CTPS2 – CTP synthase, Sus scrofa [A0A480TY64]

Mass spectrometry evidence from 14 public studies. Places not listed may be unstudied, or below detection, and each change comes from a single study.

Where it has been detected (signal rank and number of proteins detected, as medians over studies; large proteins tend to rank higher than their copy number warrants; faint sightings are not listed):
- pituitary gland	#1900 of 6400 (1 study)
- kidney	#1400 of 3300 (1 study)
- pancreatic ductal organoids	#2400 of 8300 (1 study)
- pancreas	#2200 of 6500 (2 studies, 2100 to 2300)
- cecum	#1900 of 3500 (1 study)
- distal colon	#1800 of 3200 (1 study)
- airway leukocytes	#1600 of 2400 (1 study)
- lung	#2700 of 6100 (1 study)
- jejunum	#2100 of 3500 (1 study)
- liver	#2700 of 5600 (1 study)
- stomach pylorus	#2100 of 3000 (1 study)
- granulosa cells	#2600 of 4300 (1 study)
- lung	#3000 of 4600 (1 study)
- longissimus dorsi muscle	#3300 of 5100 (1 study)
- caudate nucleus	#3600 of 5100 (1 study)
- anterior pituitary cells	#4100 of 6400 (1 study)

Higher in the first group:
- 6 months vs 0 months old, large-body Lijiang pigs, in longissimus dorsi muscle of large-body Lijiang pigs: 1.8-fold (n=3)